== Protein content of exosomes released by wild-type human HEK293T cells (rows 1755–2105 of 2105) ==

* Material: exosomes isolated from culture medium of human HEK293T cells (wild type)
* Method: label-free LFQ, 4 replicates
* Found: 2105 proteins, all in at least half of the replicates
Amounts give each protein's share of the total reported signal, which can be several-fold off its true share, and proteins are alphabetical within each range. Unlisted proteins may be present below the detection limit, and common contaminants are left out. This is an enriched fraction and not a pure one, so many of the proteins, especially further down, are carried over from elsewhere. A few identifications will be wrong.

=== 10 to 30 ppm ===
* APPL1 | usual location: early endosome membrane and nucleus
* ASIC1 | usual location: cell membrane and postsynaptic cell membrane
* ATL3 | usual location: endoplasmic reticulum
* ATR | usual location: nucleus and chromosome
* BAG6 | usual location: cytoplasm and cytosol
* BCL2L12
* BMPR1A | usual location: cell membrane and cell surface
* BNIP3 | usual location: mitochondrion
* C11orf52
* CASKIN2 | usual location: cytoplasm
* CCNY | usual location: cell membrane and nucleus
* CDK16 | usual location: cytoplasm and cytoplasmic vesicle
* CHORDC1
* CHPF | usual location: Golgi and cytoplasm
* CKAP5 | usual location: cytoplasm and cytoskeleton
* CLTCL1 | usual location: cytoplasmic vesicle membrane and membrane
* CMTR1 | usual location: nucleus
* CNNM4 | usual location: cell membrane
* CNOT1 | usual location: cytoplasm and p-body
* COASY | usual location: cytoplasm and mitochondrion
* COPS4 | usual location: cytoplasm and nucleus
* COPS6 | usual location: nucleus and cytoplasm
* DAAM1 | usual location: cytoplasm and cytoskeleton
* DDX41 | usual location: nucleus and cytoplasm
* DLD | usual location: mitochondrion and nucleus
* DNAAF5 | usual location: cytoplasm and dynein axonemal particle
* DOCK1 | usual location: cytoplasm and membrane
* DTYMK
* DUS3L
* EDF1 | usual location: cytoplasm and nucleus
* EIF3K | usual location: nucleus and cytoplasm
* EIF4EBP1 | usual location: cytoplasm and nucleus
* ERICH5
* ESYT2 | usual location: cell membrane and endoplasmic reticulum
* EXOSC4 | usual location: cytoplasm and nucleus
* EXOSC6 | usual location: cytoplasm and nucleus
* F2RL1 | usual location: cell membrane
* FAM234B | usual location: membrane and Golgi
* FAM98B | usual location: nucleus and cytoplasm
* FEN1 | usual location: nucleus and nucleolus
* FIBP | usual location: nucleus and endomembrane system
* GNB1L | usual location: cytoplasm and nucleus
* GPATCH8
* HECTD4 | usual location: membrane
* HMGN1 | usual location: nucleus and cytoplasm
* HNRNPH3 | usual location: nucleus
* KCMF1 | usual location: cytoplasm and late endosome
* KDM1A | usual location: nucleus and chromosome
* LMBRD2 | usual location: cell membrane
* MACF1 | usual location: cytoplasm and cytoskeleton
* MAN2B1 | usual location: lysosome
* MEPCE | usual location: nucleus
* MGAT5 | usual location: Golgi and secreted
* MPP7 | usual location: membrane and lateral cell membrane
* MTAP | usual location: cytoplasm and nucleus
* MTR | usual location: cytoplasm
* MYCBP2 | usual location: nucleus and cell projection
* NCAPG2 | usual location: nucleus
* NIT2 | usual location: cytoplasm
* NTMT1 | usual location: nucleus
* OGT | usual location: nucleus and cytoplasm
* P4HB | usual location: endoplasmic reticulum and melanosome
* PC | usual location: mitochondrion
* PCCB | usual location: mitochondrion
* PCDH9 | usual location: cell membrane
* PDAP1
* PDLIM1 | usual location: cytoplasm and cytoskeleton
* PLCB3 | usual location: cytoplasm and membrane
* PLSCR1 | usual location: cell membrane and nucleus
* POLR1B | usual location: nucleus and nucleolus
* POLR3E | usual location: nucleus
* PPIH | usual location: nucleus and cytoplasm
* PTBP1 | usual location: nucleus
* QTRT2 | usual location: cytoplasm and mitochondrion
* RAB12 | usual location: recycling endosome membrane and lysosome
* RAB8B | usual location: cell membrane and cytoplasmic vesicle
* RPS6KA3 | usual location: nucleus and cytoplasm
* RPTOR | usual location: lysosome and cytoplasm
* RRAGA/RRAGB | usual location: cytoplasm and nucleus
* SEPTIN8 | usual location: cytoplasm and cytoskeleton
* SF3A3 | usual location: nucleus
* SLC6A6 | usual location: cell membrane
* SMARCD2 | usual location: nucleus
* SPON1 | usual location: secreted and extracellular space
* SRP14 | usual location: cytoplasm
* SRRM2 | usual location: nucleus
* STRN | usual location: cytoplasm and membrane
* SYNGR1 | usual location: cytoplasmic vesicle and secretory vesicle
* TAOK2 | usual location: cytoplasmic vesicle membrane and cytoplasm
* THSD4 | usual location: secreted and extracellular space
* TIMP1 | usual location: secreted
* TJP1 | usual location: cell membrane and cell junction
* TMEM33 | usual location: endoplasmic reticulum and melanosome
* TNPO3 | usual location: nucleus and cytoplasm
* TRIM33 | usual location: nucleus
* TRMT1 | usual location: mitochondrion and nucleus
* TRMT1L | usual location: nucleus and nucleolus
* TYK2
* UGGT1 | usual location: endoplasmic reticulum
* USP6NL | usual location: Golgi and cytoplasmic vesicle
* VEGFA | usual location: cytoplasm and nucleus
* VPS11 | usual location: endosome and late endosome membrane
* XPR1 | usual location: cell membrane

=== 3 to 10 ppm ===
* ABCB6 | usual location: cell membrane and mitochondrion
* ACVR1B | usual location: cell membrane
* ADAMTS7 | usual location: secreted and extracellular space
* ADCY3 | usual location: cell membrane and cytoplasm
* ADCY9 | usual location: cell membrane
* ADIPOR1 | usual location: cell membrane
* ADK | usual location: nucleus and cytoplasm
* AK1 | usual location: cytoplasm
* AKR1A1 | usual location: cytoplasm and cytosol
* ANLN | usual location: nucleus and cytoplasm
* AP1AR | usual location: Golgi and late endosome
* AP1M1 | usual location: Golgi and cytoplasmic vesicle
* AP3B1 | usual location: cytoplasmic vesicle and clathrin-coated vesicle membrane
* APOBEC3C | usual location: nucleus and cytoplasm
* ARL13B | usual location: cell projection and cilium membrane
* ARL3 | usual location: Golgi and cytoplasm
* ARMC8 | usual location: nucleus and cytoplasm
* ATM | usual location: nucleus and cytoplasmic vesicle
* ATP2B3 | usual location: cell membrane and presynaptic cell membrane
* AURKA | usual location: cytoplasm and cytoskeleton
* B3GAT3 | usual location: Golgi
* B4GALT3 | usual location: Golgi
* BDH2 | usual location: cytoplasm
* BLVRB | usual location: cytoplasm
* BMP7 | usual location: secreted
* BZW1
* C12orf57 | usual location: cytoplasm
* C2CD5 | usual location: cytoplasmic vesicle membrane and cytoplasm
* C4A/C4B | usual location: secreted and synapse
* CALR | usual location: endoplasmic reticulum and cytoplasm
* CBX3 | usual location: nucleus
* CCDC86 | usual location: nucleus and chromosome
* CCNT1 | usual location: nucleus
* CDC20 | usual location: cytoplasm and cytoskeleton
* CDC23
* CDK11B | usual location: cytoplasm and nucleus
* CHAF1B | usual location: nucleus and cytoplasm
* CHMP4C | usual location: cytoplasm and cytosol
* CHTOP | usual location: nucleus and nucleolus
* CILP2 | usual location: secreted and extracellular space
* CIT | usual location: cytoplasm
* CLASP2 | usual location: cytoplasm and cytoskeleton
* CNKSR3 | usual location: cytoplasm and apical cell membrane
* CNOT10 | usual location: cytoplasm and nucleus
* CNOT9 | usual location: nucleus and cytoplasm
* COG5 | usual location: cytoplasm and cytosol
* COG7 | usual location: Golgi
* CRISPLD1 | usual location: secreted
* CSNK1G2 | usual location: cytoplasm and cell cortex
* CTSB | usual location: lysosome and melanosome
* CTSF | usual location: lysosome
* DBNL | usual location: cytoplasm and cytoskeleton
* DCUN1D5 | usual location: nucleus and cytoplasm
* DCXR | usual location: membrane
* DFFA | usual location: cytoplasm
* DHX30 | usual location: cytoplasm and mitochondrion
* DLG3
* DNAJC5 | usual location: cytoplasm and cytosol
* DNM1L | usual location: cytoplasm and cytosol
* DTNA | usual location: cytoplasm and synapse
* DVL2 | usual location: cell membrane and cytoplasm
* EDC3 | usual location: cytoplasm and p-body
* EIF5B | usual location: cytoplasm
* EPB41L1 | usual location: cytoplasm and cytoskeleton
* ETF1 | usual location: cytoplasm
* ETFB | usual location: mitochondrion
* EXOSC10 | usual location: cytoplasm and nucleus
* EXOSC5 | usual location: nucleus and nucleolus
* F13A1 | usual location: cytoplasm and secreted
* FANCD2 | usual location: nucleus
* FGFR1 | usual location: cell membrane and nucleus
* FRS2 | usual location: endomembrane system
* FRYL
* FZD6 | usual location: membrane and cell membrane
* GAK | usual location: cytoplasm and perinuclear region
* GAS1 | usual location: cell membrane
* GATAD2A | usual location: nucleus and chromosome
* GCA | usual location: cytoplasm and cytoplasmic granule membrane
* GID8 | usual location: cytoplasm and nucleus
* GMPR2
* GNG7 | usual location: cell membrane
* GOT1 | usual location: cytoplasm
* GRHPR
* GSTO1 | usual location: cytoplasm and cytosol
* HEG1 | usual location: cell membrane and cell junction
* HELZ | usual location: nucleus
* HGFAC | usual location: secreted
* HINT3 | usual location: cytoplasm and nucleus
* HMGN2 | usual location: nucleus and cytoplasm
* HOOK1 | usual location: cytoplasm and cytoskeleton
* HTT | usual location: cytoplasm and nucleus
* IDH3B | usual location: mitochondrion
* IGF2BP3 | usual location: nucleus and cytoplasm
* IGFBP2 | usual location: secreted
* IRAK1 | usual location: cytoplasm and nucleus
* ITGA3 | usual location: cell membrane and cell projection
* JPT2 | usual location: cytoplasm and nucleus
* KCT2 | usual location: membrane
* KIAA1549 | usual location: membrane and cell projection
* KIF20A | usual location: Golgi and cytoplasm
* LANCL2 | usual location: nucleus and cytoplasm
* LEO1 | usual location: nucleus
* LGR4 | usual location: cell membrane
* LIN7A | usual location: cell membrane and basolateral cell membrane
* LRATD2
* LRFN1 | usual location: membrane and synapse
* LRRC59 | usual location: microsome membrane and endoplasmic reticulum
* LRRC8A | usual location: cell membrane and lysosome
* MAPRE2 | usual location: cytoplasm and cytoskeleton
* MELTF | usual location: cell membrane
* MEMO1
* MET | usual location: membrane and secreted
* MFSD1 | usual location: lysosome
* MLF2 | usual location: cytoplasm and nucleus
* MRI1 | usual location: nucleus and cytoplasm
* MTREX | usual location: nucleus and nucleoplasm
* NAA50 | usual location: cytoplasm and nucleus
* NACA | usual location: cytoplasm and nucleus
* NAE1 | usual location: cell membrane
* NBR1 | usual location: cytoplasm and cytoplasmic vesicle
* NCAPH2 | usual location: nucleus and chromosome
* NEDD1 | usual location: cytoplasm and cytoskeleton
* NISCH | usual location: cell membrane and cytoplasm
* NIT1 | usual location: mitochondrion and cytoplasm
* NKRF | usual location: nucleus and nucleolus
* NLGN1 | usual location: cell membrane and postsynaptic density
* NMD3 | usual location: cytoplasm and nucleus
* NOG | usual location: secreted
* NUDT5 | usual location: nucleus
* OGFR | usual location: cytoplasm and nucleus
* OSBPL11 | usual location: late endosome membrane and Golgi
* OXSR1 | usual location: cytoplasm
* P4HA2 | usual location: endoplasmic reticulum
* PAFAH1B3 | usual location: cytoplasm
* PCOLCE2 | usual location: secreted
* PDHA1 | usual location: mitochondrion
* PDIA4 | usual location: endoplasmic reticulum and melanosome
* PDXK | usual location: cytoplasm and cytosol
* PFDN2 | usual location: nucleus and cytoplasm
* PGLS | usual location: cytoplasm
* PHPT1 | usual location: cytoplasm
* PLCB1 | usual location: nucleus and cytoplasm
* PMAIP1 | usual location: mitochondrion
* POLR2E | usual location: nucleus and nucleolus
* POLR2L | usual location: nucleus and nucleolus
* POP4 | usual location: nucleus and nucleolus
* PPP3CA | usual location: cytoplasm and cell membrane
* PRCP | usual location: lysosome
* PRKAA1 | usual location: cytoplasm and nucleus
* PRKACA | usual location: cytoplasm and cell membrane
* PRKCSH | usual location: endoplasmic reticulum
* PRPF31 | usual location: nucleus and cajal body
* PSMD9
* PTPN11 | usual location: cytoplasm and nucleus
* PUM1 | usual location: cytoplasm and p-body
* PWP2 | usual location: nucleus and nucleolus
* PYGB
* RAB18 | usual location: endoplasmic reticulum and Golgi
* RAB34 | usual location: cytoplasm and Golgi
* RBM4 | usual location: nucleus and nucleolus
* RBMX | usual location: nucleus
* RCL1 | usual location: nucleus and nucleolus
* REPIN1 | usual location: nucleus and cytoplasm
* RGS19 | usual location: membrane
* RMND5A | usual location: nucleus and nucleoplasm
* RNF149 | usual location: membrane
* ROCK2 | usual location: cytoplasm and cell membrane
* ROR1 | usual location: membrane and cell projection
* RPAP1 | usual location: nucleus
* RSRC2
* SAE1 | usual location: nucleus
* SCRN1 | usual location: cytoplasm
* SDC1 | usual location: membrane and secreted
* SLC15A4 | usual location: lysosome and endosome membrane
* SLC22A5 | usual location: cell membrane and apical cell membrane
* SLC26A11 | usual location: cell membrane and lysosome
* SLC38A3 | usual location: cell membrane and basolateral cell membrane
* SMARCC2 | usual location: nucleus
* SNRPA | usual location: nucleus
* SRPK2 | usual location: cytoplasm and nucleus
* SSB | usual location: nucleus
* STAM2 | usual location: cytoplasm and early endosome membrane
* STON2 | usual location: cytoplasm and membrane
* STX16 | usual location: Golgi and cytoplasm
* SULF1 | usual location: endoplasmic reticulum and Golgi
* SUPT5H | usual location: nucleus
* SV2A | usual location: presynapse and cytoplasmic vesicle
* TBC1D24 | usual location: cell membrane and cytoplasm
* TELO2 | usual location: cytoplasm and membrane
* TES | usual location: cytoplasm and cell junction
* TMED5 | usual location: endoplasmic reticulum and Golgi
* TOM1 | usual location: cytoplasm and endosome membrane
* TOMM34 | usual location: cytoplasm and mitochondrion
* TONSL | usual location: nucleus and chromosome
* TRAPPC12 | usual location: endoplasmic reticulum and nucleus
* TRAPPC13
* TTI1 | usual location: cytoplasm
* TWF1 | usual location: cytoplasm and cytoskeleton
* UCHL3 | usual location: cytoplasm
* USP11 | usual location: nucleus and cytoplasm
* USP47 | usual location: cytoplasm
* VAPB | usual location: endoplasmic reticulum
* VPS18 | usual location: late endosome membrane and lysosome
* VPS26A | usual location: cytoplasm and endosome membrane
* WDR11 | usual location: cytoplasm and cytoskeleton
* WDR37 | usual location: cytoplasm and nucleus
* WDR91 | usual location: early endosome membrane and late endosome membrane
* WWP1 | usual location: cytoplasm and cell membrane
* YIPF4 | usual location: Golgi
* ZDHHC9 | usual location: endoplasmic reticulum and Golgi

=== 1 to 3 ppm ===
* ALDH2 | usual location: mitochondrion
* ANKRD46 | usual location: membrane
* ARFGEF1 | usual location: cytoplasm and perinuclear region
* ATP11B | usual location: recycling endosome membrane and early endosome
* ATP8A1 | usual location: cytoplasmic vesicle and secretory vesicle
* CBX5 | usual location: nucleus and chromosome
* COG4 | usual location: cytoplasm and cytosol
* CUL7 | usual location: cytoplasm and cytoskeleton
* DIAPH1 | usual location: cell membrane and cell projection
* FAT3 | usual location: membrane
* FTSJ3 | usual location: nucleus and nucleolus
* G3BP1 | usual location: cytoplasm and cytosol
* GNA12 | usual location: cell membrane and lateral cell membrane
* HECTD1
* HSPD1 | usual location: mitochondrion
* IDE | usual location: cytoplasm and cytosol
* IDI1 | usual location: peroxisome
* LMNB1 | usual location: nucleus
* MAP7D1 | usual location: cytoplasm and cytoskeleton
* MARK3 | usual location: cell membrane and cell projection
* ME1 | usual location: cytoplasm
* MFSD8 | usual location: endosome membrane and lysosome
* NF1 | usual location: nucleus and nucleolus
* POLR3K | usual location: nucleus
* PRPF6 | usual location: nucleus and nucleoplasm
* RAPGEF6 | usual location: cytoplasm and cell membrane
* SCUBE1 | usual location: secreted and cell membrane
* SEC24C | usual location: cytoplasmic vesicle and copii-coated vesicle membrane
* SMS
* STAU1 | usual location: cytoplasm and rough endoplasmic reticulum
* TOP2A | usual location: cytoplasm and nucleus
* TPR | usual location: nucleus and nuclear pore complex
* TUFM | usual location: mitochondrion
* WDR36 | usual location: nucleus and nucleolus
* WDR81 | usual location: early endosome membrane and late endosome membrane
* ZNRF3 | usual location: cell membrane

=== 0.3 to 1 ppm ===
* ATP2A2 | usual location: endoplasmic reticulum and sarcoplasmic reticulum membrane
* PCNP | usual location: nucleus